Cysteine-rich protein 1 (CRIP1), Homo sapiens (entries 1 to 264 of 529)

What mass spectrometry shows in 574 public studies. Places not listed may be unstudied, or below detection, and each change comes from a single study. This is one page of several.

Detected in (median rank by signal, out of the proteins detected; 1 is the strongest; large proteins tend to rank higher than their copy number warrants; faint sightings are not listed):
- femoral artery  no. 30 of 3600 (1 study)
- transplanted colon organoids  no. 60 of 4700 (1 study)
- AGS cells  no. 80 of 5300 (3 studies, 50 to 120)
- monocyte-derived mature dendritic cells (Homo sapiens with Human alphaherpesvirus 1)  no. 75 of 3900 (1 study)
- monocyte-derived mature dendritic cells (Homo sapiens with Human alphaherpesvirus 2)  no. 79 of 3900 (1 study)
- PANC-1 and stellate cell co-culture  no. 67 of 2200 (1 study)
- monocyte-derived mature dendritic cells  no. 90 of 3900 (1 study)
- amnion  no. 67 of 2100 (1 study)
- A549-ACE2 cells (Homo sapiens with Severe acute respiratory syndrome-related coronavirus)  no. 120 of 5700 (1 study)
- lung airway cells  no. 66 of 1500 (1 study)
- intestine  no. 81 of 2200 (1 study)
- nasal epithelium ALI culture  no. 120 of 4300 (1 study)
- Merkel cell carcinoma xenograft tumor (Homo sapiens with Mus musculus)  no. 210 of 11000 (1 study)
- mature monocyte-derived dendritic cells  no. 120 of 3800 (1 study)
- leukemic stem/progenitor cells  no. 180 of 7800 (1 study)
- mature monocyte-derived dendritic cells (Homo sapiens with human herpesvirus 1)  no. 130 of 3800 (1 study)
- thoracic aorta  no. 190 of 6800 (1 study)
- colon goblet cells  no. 200 of 6800 (1 study)
- pancreatic ductal adenocarcinoma xenograft (Homo sapiens with Mus musculus)  no. 130 of 2800 (1 study)
- pancreatic cancer cells  no. 210 of 6300 (1 study)
- carotid atherosclerotic plaque  no. 180 of 4400 (1 study)
- cardiac organoids  no. 210 of 5200 (2 studies, 150 to 260)
- mature monocyte-derived dendritic cells (Homo sapiens with human herpesvirus 2)  no. 180 of 3800 (1 study)
- DAOY cells  no. 240 of 7000 (1 study)
- memory T cells  no. 230 of 5500 (1 study)
- Panc-1 cells  no. 240 of 5300 (7 studies, 47 to 560)
- HSB-2 cells  no. 190 of 3300 (1 study)
- jejunum  no. 43 of 160 (1 study)
- induced regulatory T cells  no. 220 of 3500 (1 study)
- aortic valve  no. 230 of 3800 (1 study)
- NCI-H2030 cells  no. 310 of 5600 (2 studies, 24 to 590)
- SW1990 cells  no. 350 of 7000 (1 study)
- tonsil  no. 290 of 5000 (1 study)
- nasal epithelium ALI culture (Homo sapiens with Severe acute respiratory syndrome coronavirus 2)  no. 280 of 4300 (1 study)
- trophectoderm-like cells  no. 400 of 8600 (1 study)
- CD4+ CAR-T cells  no. 310 of 5100 (1 study)
- ovarian tumor  no. 380 of 7300 (3 studies, 120 to 1000)
- jejunal enterocytes  no. 350 of 6200 (1 study)
- jejunal mucosa  no. 370 of 6400 (1 study)
- regulatory T cells  no. 260 of 3100 (1 study)
- lymphoma cell lines  no. 440 of 9100 (1 study)
- tear fluid  no. 230 of 2400 (7 studies, 85 to 440)
- peripheral blood leukocytes  no. 310 of 4100 (1 study)
- NCI-H660 cells  no. 470 of 9500 (1 study)
- CD8+ CAR-T cells  no. 410 of 6400 (1 study)
- head and neck squamous cell carcinoma tumor  no. 510 of 9200 (1 study)
- BeWo b30 cells  no. 340 of 4000 (1 study)
- LM3 cells  no. 390 of 5300 (1 study)
- JeKo-1 cells  no. 420 of 5500 (1 study)
- DU145 cells  no. 460 of 6200 (2 studies, 120 to 800)
- Hs 766T cells  no. 280 of 2400 (2 studies, 190 to 380)
- muscle-tendon tissue  no. 320 of 3000 (1 study)
- HaCaT cells  no. 290 of 2500 (9 studies, middle half 180 to 400)
- articular chondrocytes  no. 370 of 4000 (2 studies, 99 to 650)
- endometrium  no. 380 of 4000 (1 study)
- HPAF-II cells  no. 320 of 2700 (3 studies, 54 to 730)
- LS174T cells  no. 370 of 3500 (1 study)
- activated CD4+ T cells  no. 370 of 3400 (1 study)
- air-liquid interface bronchial epithelial cultures (Homo sapiens with Rhinovirus C)  no. 280 of 1900 (1 study)
- HEL cells  no. 480 of 5500 (1 study)
- RS4;11 cells  no. 520 of 5800 (1 study)
- naive T cells  no. 500 of 5400 (1 study)
- mobilized peripheral blood CD34+ cells  no. 620 of 8300 (1 study)
- OVCAR-3 cells  no. 540 of 6000 (2 studies, 210 to 860)
- skin fibroblasts  no. 460 of 4500 (4 studies, 150 to 720)
- liver metastasis  no. 580 of 7000 (1 study)
- NCI-H23 cells  no. 510 of 5400 (2 studies, 400 to 630)
- monocyte-derived dendritic cells  no. 330 of 2100 (1 study)
- HT-29 cells  no. 620 of 7500 (5 studies, 310 to 1400)
- A549-ACE2 cells (Homo sapiens with Severe acute respiratory syndrome coronavirus 2)  no. 530 of 5400 (2 studies, 140 to 930)
- chronic lymphocytic leukemia cells  no. 450 of 3800 (3 studies, 370 to 940)
- tear fluid and conjunctival cells  no. 240 of 1100 (1 study)
- bronchoalveolar lavage fluid  no. 280 of 1400 (2 studies, 270 to 300)
- left atrium  no. 540 of 5300 (1 study)
- lung adenocarcinoma cells  no. 560 of 5600 (3 studies, 280 to 1800)
- THP-1 macrophages  no. 460 of 3700 (6 studies, 130 to 560)
- ocular surface  no. 300 of 1600 (1 study)
- A549-ACE2 cells  no. 560 of 5400 (2 studies, 110 to 1000)
- THP-1 cells (Homo sapiens with Semliki Forest virus)  no. 540 of 4900 (1 study)
- umbilical cord blood  no. 360 of 2200 (1 study)
- lung  no. 420 of 3100 (7 studies, 220 to 2700)
- T-ALL cells  no. 360 of 2100 (1 study)
- A549 cells  no. 620 of 6200 (27 studies, middle half 390 to 1500)
- terminal ileum  no. 320 of 1500 (1 study)
- A549 cells (Homo sapiens with Severe acute respiratory syndrome coronavirus 2)  no. 550 of 4500 (3 studies, 170 to 1300)
- CD3+ T cells  no. 460 of 3100 (1 study)
- paraganglioma  no. 500 of 3500 (1 study)
- CFPAC-1 cells  no. 400 of 2200 (2 studies, 200 to 600)
- T47D cells  no. 590 of 4700 (6 studies, 35 to 1300)
- fibroblasts  no. 610 of 4700 (3 studies, 150 to 3200)
- NCI-H1650 cells  no. 510 of 3300 (1 study)
- gastric cancer cell lines  no. 770 of 7500 (1 study)
- breast tumor  no. 530 of 3600 (4 studies, 110 to 2200)
- HepG2 cells  no. 770 of 7400 (12 studies, middle half 650 to 2200)
- cardiac endothelial cells  no. 830 of 8400 (1 study)
- skin  no. 520 of 3400 (9 studies, middle half 350 to 690)
- visceral adipose tissue  no. 430 of 2300 (3 studies, 340 to 960)
- Huh7 cells  no. 780 of 7200 (5 studies, 340 to 3600)
- thyroid gland  no. 600 of 4100 (2 studies, 560 to 640)
- right atrial appendage  no. 590 of 3900 (1 study)
- prostate  no. 650 of 4700 (2 studies, 220 to 1100)
- CD4+CCR6+ T cells  no. 680 of 5000 (1 study)
- rectal cancer  no. 640 of 4000 (1 study)
- dermal interstitial fluid  no. 360 of 1300 (1 study)
- NCI-H1975 cells  no. 910 of 7900 (1 study)
- BxPC-3 cells  no. 590 of 3400 (2 studies)
- OCI cells  no. 550 of 2900 (1 study)
- conventional CD4+ T cells  no. 570 of 3000 (1 study)
- colon  no. 690 of 4400 (3 studies, 650 to 710)
- iPSC-derived cardiomyocytes  no. 830 of 6300 (4 studies, 170 to 6800)
- Capan-2 cells  no. 640 of 3700 (2 studies, 240 to 1000)
- CaOV3 cells  no. 760 of 5000 (1 study)
- aortic smooth muscle cells  no. 790 of 5300 (1 study)
- melanoma tumor  no. 580 of 2700 (1 study)
- 22Rv1 cells  no. 800 of 5100 (6 studies, 440 to 1200)
- U1 cells (Homo sapiens with Human immunodeficiency virus 1)  no. 900 of 6400 (1 study)
- glomeruli  no. 710 of 3800 (2 studies, 390 to 1000)
- skeletal muscle interstitial fluid  no. 230 of 380 (1 study)
- small airway  no. 600 of 2600 (1 study)
- ileum  no. 700 of 3500 (1 study)
- SGBS preadipocytes  no. 610 of 2600 (1 study)
- esophageal epithelium  no. 610 of 2500 (1 study)
- C3A cells  no. 720 of 3400 (1 study)
- right atrium  no. 890 of 5200 (2 studies, 610 to 1200)
- subcutaneous adipose tissue  no. 690 of 3100 (4 studies, 260 to 2600)
- cardiac fibroblasts  no. 780 of 3900 (1 study)
- dental pulp stem cells  no. 820 of 4400 (1 study)
- OE19 cells  no. 700 of 3200 (1 study)
- saliva (microbial community with Homo sapiens)  no. 420 of 1100 (1 study)
- honeycomb cyst airway  no. 750 of 3500 (1 study)
- MM.1S cells  no. 970 of 5900 (7 studies, 310 to 3600)
- pancreatic stroma  no. 580 of 2000 (1 study)
- BT-474 cells  no. 1000 of 6100 (3 studies, 140 to 1100)
- anterior lens capsule  no. 950 of 5500 (1 study)
- CD4+ T cells  no. 1200 of 7700 (3 studies, 800 to 2600)
- intermediate monocytes  no. 860 of 4100 (1 study)
- SEM cells  no. 1200 of 8100 (1 study)
- Huh7 xenograft tumor (Homo sapiens with Mus musculus)  no. 890 of 4400 (1 study)
- A549 cells (Homo sapiens with Influenza A virus)  no. 1200 of 7100 (4 studies, 340 to 2100)
- THP-1 cells  no. 1100 of 6000 (10 studies, middle half 630 to 2400)
- fibroblastic foci  no. 720 of 2700 (1 study)
- PEO1 cells  no. 1100 of 6300 (1 study)
- skeletal muscle  no. 740 of 2700 (7 studies, 390 to 2200)
- melanoma  no. 1100 of 6100 (2 studies, 270 to 2000)
- monocyte-derived macrophages  no. 1100 of 5700 (5 studies, 470 to 2100)
- Jurkat cells  no. 1100 of 5600 (15 studies, middle half 610 to 1300)
- saliva  no. 500 of 1200 (1 study)
- BE(2)-C cells  no. 1100 of 5400 (2 studies, 1000 to 1200)
- PeTa cells  no. 900 of 3700 (1 study)
- NBL-S cells  no. 940 of 3900 (1 study)
- WaGa cells (Homo sapiens with Merkel cell polyomavirus)  no. 970 of 4200 (1 study)
- monocytes  no. 880 of 3400 (2 studies, 610 to 1100)
- OE33 cells  no. 1000 of 4600 (2 studies, 90 to 2000)
- pheochromocytoma cells  no. 920 of 3600 (1 study)
- metastatic tumor  no. 710 of 2100 (1 study)
- coronary artery  no. 460 of 880 (1 study)
- AsPC-1 cells  no. 910 of 3200 (2 studies, 640 to 1200)
- oral squamous cell carcinoma  no. 1100 of 4600 (1 study)
- skeletal muscle fibers  no. 870 of 2800 (2 studies, 430 to 1300)
- MV4-11 cells  no. 1400 of 7400 (3 studies, 840 to 2200)
- heart left ventricle  no. 1200 of 5600 (2 studies, 770 to 1700)
- HaCaT cells (Homo sapiens with Human alphaherpesvirus 1)  no. 1200 of 5800 (1 study)
- meibomian gland carcinoma cells  no. 1000 of 3800 (1 study)
- A549 cells (Homo sapiens with Human adenovirus C serotype 5)  no. 1300 of 5600 (1 study)
- thrombus  no. 820 of 2300 (1 study)
- esophagus  no. 1300 of 5800 (3 studies, 340 to 2000)
- sonicate fluid  no. 900 of 2700 (1 study)
- HPAC cells  no. 810 of 2200 (2 studies, 570 to 1100)
- microglia  no. 1500 of 7200 (1 study)
- alveolar type 2 epithelial cells  no. 900 of 2600 (1 study)
- bone marrow mesenchymal stromal cells  no. 1300 of 5800 (1 study)
- bone marrow mesenchymal progenitor cells  no. 1000 of 3500 (1 study)
- sural nerve  no. 540 of 920 (1 study)
- ACHN cells  no. 1100 of 3400 (1 study)
- colon mucosa  no. 1100 of 3700 (4 studies, 840 to 1900)
- HCT116 cells  no. 1400 of 5800 (25 studies, middle half 990 to 2300)
- pancreatic neuroendocrine neoplasm  no. 1500 of 7000 (1 study)
- NIH:OVCAR-3 cells  no. 1300 of 4900 (1 study)
- heart  no. 1200 of 4200 (1 study)
- interventricular septum  no. 1400 of 5400 (1 study)
- breast  no. 1200 of 3900 (4 studies, 170 to 2000)
- medulloblastoma  no. 1600 of 7700 (2 studies, 1600 to 1700)
- MKL-1 cells (Homo sapiens with Merkel cell polyomavirus)  no. 1200 of 3900 (1 study)
- medulloblastoma tumor  no. 1700 of 8300 (1 study)
- MM6 cells  no. 1500 of 5900 (1 study)
- RPMI-8226 cells  no. 1500 of 6200 (2 studies, 1200 to 1800)
- neuroblastoma cells  no. 1200 of 3800 (1 study)
- EBC-1 cells  no. 1400 of 5000 (2 studies, 820 to 1900)
- ovarian carcinoma  no. 1300 of 4400 (1 study)
- synovial fibroblasts  no. 1300 of 4100 (2 studies, 1100 to 1400)
- HCC1937 cells  no. 1300 of 4100 (1 study)
- metastatic pancreatic ductal adenocarcinoma tumor  no. 1700 of 7000 (1 study)
- distal colon  no. 800 of 1600 (1 study)
- myocardium  no. 1100 of 2800 (1 study)
- ascending colon  no. 990 of 2300 (1 study)
- meninges  no. 1000 of 2400 (1 study)
- brainstem organoids  no. 1100 of 3000 (1 study)
- thyroid  no. 930 of 1900 (3 studies, 660 to 1400)
- H4 neuroglioma cells  no. 1200 of 3500 (1 study)
- stem cell-derived islets  no. 1400 of 4700 (1 study)
- thymus  no. 1200 of 3100 (1 study)
- SW480 cells  no. 1900 of 7900 (5 studies, 1300 to 2000)
- H441 cells  no. 1900 of 7700 (2 studies, 1800 to 1900)
- LS180 cells  no. 2300 of 11000 (1 study)
- SW1463 cells  no. 2000 of 8600 (1 study)
- T cells  no. 1300 of 3700 (5 studies, 82 to 3400)
- keratinocytes  no. 1400 of 4200 (2 studies, 520 to 2300)
- sputum  no. 1000 of 2200 (2 studies, 260 to 1800)
- NCI-H838 cells  no. 1200 of 3100 (1 study)
- colorectal tumor  no. 1300 of 3600 (4 studies, 480 to 1500)
- SK-HEP-1 cells  no. 1300 of 3600 (1 study)
- carotid artery  no. 1000 of 2200 (1 study)
- 3D intestinal model  no. 740 of 1100 (1 study)
- ML-2 cells  no. 1700 of 5800 (1 study)
- exocrine pancreas parenchyma  no. 1100 of 2500 (1 study)
- bronchial epithelial cells  no. 1400 of 3700 (1 study)
- PC-3 cells  no. 1900 of 6900 (5 studies, 420 to 4400)
- amniotic fluid  no. 980 of 1800 (1 study)
- SUIT-2 cells  no. 1200 of 2500 (1 study)
- low-grade serous ovarian carcinoma cell lines  no. 1700 of 5500 (1 study)
- iPSC-derived myoblasts  no. 1800 of 5700 (1 study)
- Mono-Mac-6 cells  no. 1800 of 6000 (1 study)
- HFFF2 cells (Homo sapiens with Human betaherpesvirus 5)  no. 2000 of 6800 (1 study)
- SK-N-BE(2) cells  no. 2000 of 6800 (2 studies, 950 to 3000)
- kidney  no. 1200 of 2500 (4 studies, 1000 to 1400)
- stratum corneum  no. 1400 of 3500 (1 study)
- intestinal organoid monolayers (Homo sapiens with microbial community)  no. 1900 of 6300 (1 study)
- acute myeloid leukemia cells  no. 1600 of 4300 (1 study)
- epithelium overlying fibroblastic foci  no. 1200 of 2500 (1 study)
- iPSC-derived astrocytes (Homo sapiens with JC polyomavirus)  no. 2100 of 7600 (1 study)
- BLM cells  no. 2200 of 7700 (1 study)
- peripheral blood mononuclear cells  no. 2000 of 6100 (4 studies, 130 to 2600)
- OCI-AML3 cells  no. 1800 of 5100 (2 studies, 1300 to 2300)
- neutrophils  no. 1800 of 5000 (1 study)
- H1975 cells  no. 1400 of 3000 (1 study)
- Ewing sarcoma cells  no. 2300 of 7300 (1 study)
- colorectal cancer organoid cells  no. 1900 of 4700 (2 studies, 180 to 3500)
- PL45 cells  no. 1300 of 2500 (1 study)
- jejunal enteroids  no. 2200 of 6700 (1 study)
- circulating osteoprogenitor cells  no. 1500 of 2900 (1 study)
- peripheral blood leukemia cells  no. 2100 of 5600 (3 studies, 1600 to 4000)
- proximal colon  no. 1100 of 1600 (1 study)
- pancreatic tumor  no. 1400 of 2600 (3 studies, 1200 to 3600)
- CD34+ hematopoietic stem/progenitor cells  no. 2300 of 7000 (1 study)
- meningioma  no. 1300 of 2100 (1 study)
- AML blasts  no. 2100 of 5800 (2 studies, 1200 to 3000)
- adipose-derived stem cells  no. 1500 of 3100 (1 study)
- HK-2 cells (Homo sapiens with Severe acute respiratory syndrome coronavirus 2)  no. 1800 of 4300 (1 study)
- gingival fibroblasts (Homo sapiens with Human alphaherpesvirus 1)  no. 2000 of 5200 (1 study)
- uterine fluid  no. 1400 of 2400 (1 study)
- blood neutrophils  no. 1900 of 4700 (2 studies, 1900 to 2000)
- A549 cells (Homo sapiens with Simian adenovirus Y25 with Severe acute respiratory syndrome coronavirus 2)  no. 2200 of 6400 (1 study)
- pancreas  no. 2200 of 6200 (3 studies, 520 to 2400)
- iPSC-derived midbrain progenitor cells  no. 2300 of 6700 (1 study)
- colon organoids  no. 2000 of 4800 (2 studies, 900 to 3100)
- MOLM-13 cells  no. 2500 of 7600 (2 studies, 1800 to 3200)
- dorsolateral prefrontal cortex  no. 1500 of 2800 (1 study)
- epithelial cells  no. 1600 of 2900 (1 study)
- cultured cancer cells  no. 2700 of 8300 (1 study)
- AML cells  no. 2400 of 6300 (2 studies, 1800 to 3000)
- soleus muscle  no. 2300 of 5800 (1 study)
- BT-549 cells  no. 2600 of 7200 (2 studies)
- dermal fibroblasts  no. 2300 of 5800 (7 studies, 510 to 5300)
- cartilage chondrocytes  no. 1700 of 3100 (1 study)